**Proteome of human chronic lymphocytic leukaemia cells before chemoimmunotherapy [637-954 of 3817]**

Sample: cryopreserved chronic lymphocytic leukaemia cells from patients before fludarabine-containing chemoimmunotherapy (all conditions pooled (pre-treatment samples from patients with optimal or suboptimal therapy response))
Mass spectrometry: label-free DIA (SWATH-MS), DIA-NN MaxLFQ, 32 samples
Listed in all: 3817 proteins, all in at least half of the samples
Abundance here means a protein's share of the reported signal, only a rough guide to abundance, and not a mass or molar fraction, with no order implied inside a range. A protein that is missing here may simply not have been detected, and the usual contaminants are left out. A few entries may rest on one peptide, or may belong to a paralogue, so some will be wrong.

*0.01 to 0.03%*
Very long-chain specific acyl-CoA dehydrogenase, mitochondrial (ACADVL); Acyl-coenzyme A thioesterase 1 (ACOT1); Malonate--CoA ligase ACSF3, mitochondrial (ACSF3); Beta-actin-like protein 2 (ACTBL2); Alpha-centractin (ACTR1A); Double-stranded RNA-specific adenosine deaminase (ADAR); Gamma-adducin (ADD3); ATPase family gene 2 protein homolog A (AFG2A); Mitochondrial inner membrane m-AAA protease component AFG3L2 (AFG3L2); Aminoacyl tRNA synthase complex-interacting multifunctional protein 1 (AIMP1); Delta-aminolevulinic acid dehydratase (ALAD); Serine/threonine-protein phosphatase 6 regulatory ankyrin repeat subunit B (ANKRD44); Acidic leucine-rich nuclear phosphoprotein 32 family member E (ANP32E); Annexin A4 (ANXA4); AP-1 complex subunit beta-1 (AP1B1); AP-1 complex subunit mu-1 (AP1M1); Acylamino-acid-releasing enzyme (APEH); Coatomer subunit delta (ARCN1); ADP-ribosylation factor 6 (ARF6); Rho GTPase-activating protein 45 (ARHGAP45); Rho guanine nucleotide exchange factor 1 (ARHGEF1); Acid ceramidase (ASAH1).
Sodium/potassium-transporting ATPase subunit alpha-1 (ATP1A1); ATP synthase peripheral stalk subunit b, mitochondrial (ATP5PB); V-type proton ATPase catalytic subunit A (ATP6V1A); BRISC and BRCA1-A complex member 2 (BABAM2); BPTF-associated chromatin complex component 1 (BACC1); Branched-chain-amino-acid aminotransferase, mitochondrial (BCAT2); Apoptosis regulator Bcl-2 (BCL2); Bcl-2-associated transcription factor 1 (BCLAF1); Bleomycin hydrolase (BLMH); Flavin reductase (NADPH) (BLVRB); BolA-like protein 2 (BOLA2); Ester hydrolase C11orf54 (C11orf54); UPF0696 protein C11orf68 (C11orf68); Complement component 1 Q subcomponent-binding protein, mitochondrial (C1QBP); Calcyclin-binding protein (CACYBP); Multifunctional protein CAD (CAD); Copper chaperone for superoxide dismutase (CCS); B-lymphocyte antigen CD19 (CD19); T-cell surface glycoprotein CD5 (CD5); CDK5 regulatory subunit-associated protein 3 (CDK5RAP3); CGG triplet repeat-binding protein 1 (CGGBP1); MICOS complex subunit MIC19 (CHCHD3).
Choline dehydrogenase, mitochondrial (CHDH); Charged multivesicular body protein 4b (CHMP4B); CDGSH iron-sulfur domain-containing protein 2 (CISD2); Cytoskeleton-associated protein 4 (CKAP4); Protein canopy homolog 3 (CNPY3); COP9 signalosome complex subunit 4 (COPS4); Coatomer subunit zeta-1 (COPZ1); Coronin-1B (CORO1B); Coronin-1C (CORO1C); Coronin-7 (CORO7); Cytochrome c oxidase subunit 5B, mitochondrial (COX5B); Copine-1 (CPNE1); Cleavage and polyadenylation specificity factor subunit 1 (CPSF1); Cleavage and polyadenylation specificity factor subunit 6 (CPSF6); Cleavage and polyadenylation specificity factor subunit 7 (CPSF7); Cleavage stimulation factor subunit 2 (CSTF2); Cytochrome b-245 chaperone 1 (CYBC1); Cytoplasmic FMR1-interacting protein 2 (CYFIP2); CYFIP-related Rac1 interactor B (CYRIB); Aspartate--tRNA ligase, mitochondrial (DARS2); Drebrin-like protein (DBNL); Dynactin subunit 2 (DCTN2).
Dehydrogenase/reductase SDR family member 4 (DHRS4); DnaJ homolog subfamily A member 3, mitochondrial (DNAJA3); Dynamin-2 (DNM2); Dedicator of cytokinesis protein 10 (DOCK10); Dedicator of cytokinesis protein 2 (DOCK2); Dolichol-phosphate mannosyltransferase subunit 1 (DPM1); Dipeptidyl peptidase 3 (DPP3); Dihydropyrimidinase-related protein 2 (DPYSL2); Deoxyuridine 5'-triphosphate nucleotidohydrolase, mitochondrial (DUT); Ethylmalonyl-CoA decarboxylase (ECHDC1); Elongation factor 1-gamma (EEF1G); EH domain-containing protein 1 (EHD1); Eukaryotic translation initiation factor 3 subunit E (EIF3E); Eukaryotic translation initiation factor 3 subunit F (EIF3F); Eukaryotic translation initiation factor 3 subunit I (EIF3I); Eukaryotic translation initiation factor 3 subunit J (EIF3J); Eukaryotic translation initiation factor 3 subunit L (EIF3L); ETS-related transcription factor Elf-1 (ELF1); Ribosomal RNA small subunit methyltransferase NEP1 (EMG1); Echinoderm microtubule-associated protein-like 2 (EML2); Protein 4.1 (EPB41); Bifunctional glutamate/proline--tRNA ligase (EPRS1).
Endoplasmic reticulum-Golgi intermediate compartment protein 1 (ERGIC1); Endoplasmic reticulum resident protein 44 (ERP44); Ena/VASP-like protein (EVL); Fatty acid-binding protein 5 (FABP5); Phenylalanine--tRNA ligase beta subunit (FARSB); Fermitin family homolog 3 (FERMT3); FYVE, RhoGEF and PH domain-containing protein 3 (FGD3); Pre-mRNA 3'-end-processing factor FIP1 (FIP1L1); Peptidyl-prolyl cis-trans isomerase FKBP4 (FKBP4); Flotillin-1 (FLOT1); Flotillin-2 (FLOT2); Formin-like protein 1 (FMNL1); Formin-binding protein 1 (FNBP1); GA-binding protein alpha chain (GABPA); Glycine--tRNA ligase (GARS1); Guanylate-binding protein 2 (GBP2); Glutaryl-CoA dehydrogenase, mitochondrial (GCDH); Glutamate--cysteine ligase catalytic subunit (GCLC); Stalled ribosome sensor GCN1 (GCN1); Cytokine-like nuclear factor N-PAC (GLYR1); GMP synthase [glutamine-hydrolyzing] (GMPS); Guanine nucleotide-binding protein G(I)/G(S)/G(T) subunit beta-1 (GNB1).
Guanine nucleotide-binding protein G(I)/G(S)/G(T) subunit beta-2 (GNB2); Glucosamine-6-phosphate deaminase 1 (GNPDA1); GON-4-like protein (GON4L); Glycerol-3-phosphate dehydrogenase, mitochondrial (GPD2); Glutathione peroxidase 1 (GPX1); Beta-adrenergic receptor kinase 1 (GRK2); Eukaryotic peptide chain release factor GTP-binding subunit ERF3A (GSPT1); Glutathione synthetase (GSS); General transcription factor II-I (GTF2I); Glycogenin-1 (GYG1); Histone H1.5 (H1-5); Hydroxyacylglutathione hydrolase, mitochondrial (HAGH); Hemoglobin subunit alpha (HBA1); Probable E3 ubiquitin-protein ligase HERC4 (HERC4); HLA class I histocompatibility antigen, A alpha chain (HLA-A); HLA class II histocompatibility antigen, DO alpha chain (HLA-DOA); Hydroxymethylglutaryl-CoA lyase, mitochondrial (HMGCL); Heterogeneous nuclear ribonucleoprotein H3 (HNRNPH3); Hypoxanthine-guanine phosphoribosyltransferase (HPRT1); Very-long-chain 3-oxoacyl-CoA reductase (HSD17B12); Voltage-gated hydrogen channel 1 (HVCN1); Isoleucine--tRNA ligase, cytoplasmic (IARS1).
Isocitrate dehydrogenase [NADP], mitochondrial (IDH2); Immunoglobulin heavy constant delta (IGHD); Interferon regulatory factor 8 (IRF8); IST1 homolog (IST1); Integrin beta-1 (ITGB1); Lysosome-associated membrane glycoprotein 1 (LAMP1); Ragulator complex protein LAMTOR1 (LAMTOR1); Glutathione S-transferase LANCL1 (LANCL1); Lon protease homolog, mitochondrial (LONP1); Leucine-rich PPR motif-containing protein, mitochondrial (LRPPRC); U6 snRNA-associated Sm-like protein LSm2 (LSM2); Putative RNA-binding protein Luc7-like 2 (LUC7L2); Lysophospholipase-like protein 1 (LYPLAL1); Lysozyme C (LYZ); Cation-dependent mannose-6-phosphate receptor (M6PR); Methionine--tRNA ligase, cytoplasmic (MARS1); S-adenosylmethionine synthase isoform type-2 (MAT2A); Methylcrotonoyl-CoA carboxylase subunit alpha, mitochondrial (MCCC1); Methylcrotonoyl-CoA carboxylase beta chain, mitochondrial (MCCC2); DNA replication licensing factor MCM3 (MCM3); Multiple inositol polyphosphate phosphatase 1 (MINPP1); Malectin (MLEC).
Mannose-P-dolichol utilization defect 1 protein (MPDU1); Large ribosomal subunit protein mL37 (MRPL37); B-lymphocyte antigen CD20 (MS4A1); NADH-ubiquinone oxidoreductase chain 1 (MT-ND1); Protein LYRIC (MTDH); C-1-tetrahydrofolate synthase, cytoplasmic (MTHFD1); Unconventional myosin-Ig (MYO1G); Nascent polypeptide-associated complex subunit alpha, muscle-specific form (NACA); Nicotinamide phosphoribosyltransferase (NAMPT); Alpha-soluble NSF attachment protein (NAPA); Nicotinate phosphoribosyltransferase (NAPRT); Nck-associated protein 1-like (NCKAP1L); NADH dehydrogenase [ubiquinone] 1 alpha subcomplex subunit 10, mitochondrial (NDUFA10); NADH dehydrogenase [ubiquinone] 1 alpha subcomplex subunit 9, mitochondrial (NDUFA9); NADH dehydrogenase [ubiquinone] 1 beta subcomplex subunit 10 (NDUFB10); NADH dehydrogenase [ubiquinone] iron-sulfur protein 2, mitochondrial (NDUFS2); Adaptin ear-binding coat-associated protein 2 (NECAP2); Nuclear factor of activated T-cells, cytoplasmic 2 (NFATC2); Nuclear transcription factor Y subunit gamma (NFYC); Na(+)/H(+) exchange regulatory cofactor NHE-RF1 (NHERF1); Protein Niban 3 (NIBAN3); Deaminated glutathione amidase (NIT1).
RNA cytosine C(5)-methyltransferase NSUN2 (NSUN2); Diphosphoinositol polyphosphate phosphohydrolase 1 (NUDT3); ADP-sugar pyrophosphatase (NUDT5); Nuclear pore complex protein Nup107 (NUP107); Nuclear pore complex protein Nup50 (NUP50); 2-oxoglutarate dehydrogenase complex component E1 (OGDH); Obg-like ATPase 1 (OLA1); Dynamin-like GTPase OPA1, mitochondrial (OPA1); Succinyl-CoA:3-ketoacid coenzyme A transferase 1, mitochondrial (OXCT1); Proliferation-associated protein 2G4 (PA2G4); Phosphofurin acidic cluster sorting protein 1 (PACS1); Serine/threonine-protein kinase PAK 2 (PAK2); PALM2-AKAP2 fusion protein (PALM2AKAP2); PEST proteolytic signal-containing nuclear protein (PCNP); 28 kDa heat- and acid-stable phosphoprotein (PDAP1); Programmed cell death protein 6 (PDCD6); Protein disulfide-isomerase A5 (PDIA5); Pyruvate dehydrogenase phosphatase regulatory subunit, mitochondrial (PDPR); Prefoldin subunit 6 (PFDN6); ATP-dependent 6-phosphofructokinase, muscle type (PFKM); ATP-dependent 6-phosphofructokinase, platelet type (PFKP); Phosphoglucomutase-1 (PGM1).
Membrane-associated progesterone receptor component 2 (PGRMC2); Perilipin-3 (PLIN3); Pyridoxal phosphate homeostasis protein (PLPBP); Mitochondrial-processing peptidase subunit beta (PMPCB); Pinin (PNN); Purine nucleoside phosphorylase (PNP); Polymerase delta-interacting protein 2 (POLDIP2); DNA-directed RNA polymerase II subunit RPB1 (POLR2A); DNA-directed RNA polymerase II subunit RPB2 (POLR2B); DNA-directed RNA polymerases I, II, and III subunit RPABC1 (POLR2E); Peptidyl-prolyl cis-trans isomerase E (PPIE); Peptidyl-prolyl cis-trans isomerase H (PPIH); Serine/threonine-protein phosphatase PP1-beta catalytic subunit (PPP1CB); Serine/threonine-protein phosphatase PP1-gamma catalytic subunit (PPP1CC); Protein phosphatase 1 regulatory subunit 7 (PPP1R7); Neurabin-2 (PPP1R9B); Protein phosphatase 3 catalytic subunit alpha (PPP3CA); Polyglutamine-binding protein 1 (PQBP1); cAMP-dependent protein kinase type II-alpha regulatory subunit (PRKAR2A); Proteasome subunit beta type-3 (PSMB3); 26S proteasome regulatory subunit 7 (PSMC2); 26S proteasome regulatory subunit 6B (PSMC4).
26S proteasome non-ATPase regulatory subunit 11 (PSMD11); 26S proteasome non-ATPase regulatory subunit 14 (PSMD14); 26S proteasome non-ATPase regulatory subunit 3 (PSMD3); 26S proteasome non-ATPase regulatory subunit 5 (PSMD5); 26S proteasome non-ATPase regulatory subunit 9 (PSMD9); Proteasome activator complex subunit 2 (PSME2); Polypyrimidine tract-binding protein 2 (PTBP2); Transcriptional activator protein Pur-alpha (PURA); Pseudouridylate synthase 1 homolog (PUS1); Ras-related protein Rab-18 (RAB18); Double-strand-break repair protein rad21 homolog (RAD21); Arginine--tRNA ligase, cytoplasmic (RARS1); Ribonucleoprotein PTB-binding 1 (RAVER1); RNA-binding protein 12 (RBM12); RNA-binding protein 25 (RBM25); CapZ-interacting protein (RCSD1); Large ribosomal subunit protein eL21 (RPL21); Large ribosomal subunit protein uL3 (RPL3); Large ribosomal subunit protein eL6 (RPL6); Large ribosomal subunit protein uL30 (RPL7); Dolichyl-diphosphooligosaccharide--protein glycosyltransferase subunit 2 (RPN2); Small ribosomal subunit protein uS17 (RPS11).
Small ribosomal subunit protein uS11 (RPS14); Small ribosomal subunit protein uS9 (RPS16); Small ribosomal subunit protein eS19 (RPS19); Small ribosomal subunit protein eS1 (RPS3A); Ribosomal protein S6 kinase alpha-3 (RPS6KA3); Ras suppressor protein 1 (RSU1); Protein S100-A11 (S100A11); Phosphatidylinositol-3-phosphatase SAC1 (SACM1L); Deoxynucleoside triphosphate triphosphohydrolase SAMHD1 (SAMHD1); Sorting and assembly machinery component 50 homolog (SAMM50); Serine--tRNA ligase, mitochondrial (SARS2); Sterol carrier protein 2 (SCP2); Secernin-1 (SCRN1); Protein transport protein Sec24C (SEC24C); Protein transport protein Sec31A (SEC31A); Protein transport protein Sec61 subunit beta (SEC61B); Septin-2 (SEPTIN2); Splicing factor 3B subunit 4 (SF3B4); SRA stem-loop-interacting RNA-binding protein, mitochondrial (SLIRP); SWI/SNF-related matrix-associated actin-dependent regulator of chromatin subfamily B member 1 (SMARCB1); Structural maintenance of chromosomes protein 1A (SMC1A); Structural maintenance of chromosomes protein 3 (SMC3).
WD40 repeat-containing protein SMU1 (SMU1); Synaptosomal-associated protein 23 (SNAP23); Small nuclear ribonucleoprotein E (SNRPE); Small nuclear ribonucleoprotein F (SNRPF); Sorting nexin-12 (SNX12); Sorting nexin-5 (SNX5); Sorting nexin-6 (SNX6); Sorbitol dehydrogenase (SORD); Serine/arginine-rich splicing factor 5 (SRSF5); FACT complex subunit SSRP1 (SSRP1); Stress-induced-phosphoprotein 1 (STIP1); Serine/threonine-protein kinase 4 (STK4); Stomatin-like protein 2, mitochondrial (STOML2); Transcription elongation factor SPT4 (SUPT4H1); Antigen peptide transporter 2 (TAP2); Tapasin (TAPBP); Threonine--tRNA ligase 1, cytoplasmic (TARS1); Tubulin-specific chaperone A (TBCA); Tubulin-folding cofactor B (TBCB); T-cell leukemia/lymphoma protein 1A (TCL1A); Mitochondrial import inner membrane translocase subunit Tim13 (TIMM13); Transmembrane protein 33 (TMEM33).
Thioredoxin-related transmembrane protein 4 (TMX4); Transportin-1 (TNPO1); Mitochondrial import receptor subunit TOM40 homolog (TOMM40); Mitochondrial import receptor subunit TOM70 (TOMM70); DNA topoisomerase 2-beta (TOP2B); Tumor protein D52 (TPD52); Tumor protein D54 (TPD52L2); E3 ubiquitin-protein ligase TRIM56 (TRIM56); Thioredoxin (TXN); Thioredoxin domain-containing protein 12 (TXNDC12); Thioredoxin-like protein 1 (TXNL1); SUMO-activating enzyme subunit 2 (UBA2); NEDD8-activating enzyme E1 catalytic subunit (UBA3); Ubiquitin-conjugating enzyme E2 L3 (UBE2L3); NEDD8-conjugating enzyme Ubc12 (UBE2M); E3 UFM1-protein ligase 1 (UFL1); UDP-glucose:glycoprotein glucosyltransferase 1 (UGGT1); General vesicular transport factor p115 (USO1); Ubiquitin carboxyl-terminal hydrolase 14 (USP14); Vesicle-associated membrane protein 8 (VAMP8); Vesicle-associated membrane protein-associated protein A (VAPA); Valine--tRNA ligase (VARS1).
Vasodilator-stimulated phosphoprotein (VASP); Vacuolar protein sorting-associated protein 29 (VPS29); Vacuolar protein sorting-associated protein 33A (VPS33A); Tryptophan--tRNA ligase, cytoplasmic (WARS1); Actin nucleation-promoting factor WAS (WAS); Actin-binding protein WASF2 (WASF2); WD repeat-containing protein 91 (WDR91); Exportin-1 (XPO1); 5'-3' exoribonuclease 2 (XRN2); 14-3-3 protein eta (YWHAH).